aldh7a1 (Aldehyde dehydrogenase 7 family, member A1), Danio rerio [F1QR17]

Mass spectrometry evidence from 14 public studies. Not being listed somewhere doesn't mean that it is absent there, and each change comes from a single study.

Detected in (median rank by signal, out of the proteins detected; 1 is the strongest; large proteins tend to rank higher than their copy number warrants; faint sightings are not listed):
atrium [rank 250 of 5300 (1 study)]
ventricle [rank 270 of 5000 (1 study)]
eye [rank 280 of 2700 (1 study)]
larval trunk [rank 460 of 5700 (1 study)]
larva [rank 370 of 3700 (2 studies, 340 to 400)]
heart atrium [rank 180 of 830 (1 study)]
sperm [rank 480 of 4700 (1 study)]
liver [rank 230 of 700 (1 study)]
heart [rank 340 of 1200 (1 study)]
heart ventricle [rank 230 of 440 (1 study)]
embryo [rank 380 of 1000 (2 studies, 69 to 680)]
testis [rank 400 of 1100 (1 study)]
endothelial cells [rank 680 of 2000 (1 study)]

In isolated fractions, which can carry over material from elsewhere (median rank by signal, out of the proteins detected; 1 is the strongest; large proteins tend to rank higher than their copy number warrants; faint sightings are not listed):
skeletal muscle, mitochondria [rank 140 of 1100 (1 study)]
retina photoreceptors, outer segments [rank 200 of 1000 (1 study)]

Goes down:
bbs1 knockout vs wild type — whole eyes of adult zebrafish — 2.2× (n=4)